## TGGT1_311470 (Rhoptry neck protein RON5), Toxoplasma gondii

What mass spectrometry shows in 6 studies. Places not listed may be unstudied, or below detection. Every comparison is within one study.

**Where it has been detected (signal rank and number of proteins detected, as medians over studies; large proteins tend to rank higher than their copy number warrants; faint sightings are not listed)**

* tachyzoites — #110 of 4400 (3 studies, 23 to 110)
* cultured cells — #96 of 2600 (1 study)

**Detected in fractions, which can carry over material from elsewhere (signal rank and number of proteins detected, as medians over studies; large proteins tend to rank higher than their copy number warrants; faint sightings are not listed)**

* tachyzoites, cytoskeleton — #44 of 980 (1 study)

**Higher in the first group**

* Toxoplasma gondii infection vs uninfected — cultured human cells — quantified only in infected (n=6)